Title: Protein changes in human MCF-7 breast cancer cells after 6 h of buparlisib versus DMSO

Buparlisib is a pan-class I PI3K inhibitor that blocks all four catalytic isoforms and so dampens AKT and mTOR signalling. MCF-7 breast cancer cells, which carry an activating PIK3CA mutation, were treated with buparlisib or DMSO vehicle for 6 hours. Protein levels were measured in unheated total lysates.

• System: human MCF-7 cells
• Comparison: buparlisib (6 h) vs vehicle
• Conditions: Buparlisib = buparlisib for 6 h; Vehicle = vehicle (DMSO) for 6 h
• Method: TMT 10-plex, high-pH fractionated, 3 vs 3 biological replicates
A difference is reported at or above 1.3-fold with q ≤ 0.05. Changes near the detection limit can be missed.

Of 4343 proteins tested, none was higher and 3 lower in “Buparlisib” than in “Vehicle”.

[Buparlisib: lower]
Gene name	Protein id	Name	Fold change	Consistent replicates	q
CCND1	P24385	G1/S-specific cyclin-D1	1.6-fold	3/3	0.0002
RNF181	Q9P0P0	E3 ubiquitin-protein ligase RNF181	1.4-fold	3/3	0.003
PCLAF	Q15004	PCNA-associated factor	1.3-fold	3/3	0.01

Cyclin D1, a short-lived protein whose production depends on PI3K–mTOR signalling, shows the largest drop, and PCNA-associated factor also decreases. Few proteins change at this early time point.